spoIIAB (Anti-sigma F factor) in Bacillus subtilis

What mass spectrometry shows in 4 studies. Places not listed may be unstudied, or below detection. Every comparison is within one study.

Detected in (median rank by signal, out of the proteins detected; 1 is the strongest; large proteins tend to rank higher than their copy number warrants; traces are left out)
- spores and germinating cells [#880 of 1500 (1 study)]
- spores [#1200 of 1800 (1 study)]
- cultured cells [#1300 of 2200 (1 study)]
- pellicle biofilm [#1600 of 2500 (1 study)]

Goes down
- Bacillus subtilis cultures grown in LB medium at 37 °C | ymcA deletion vs wild type, before heat shock | quantified only in WT 0 min (n=3)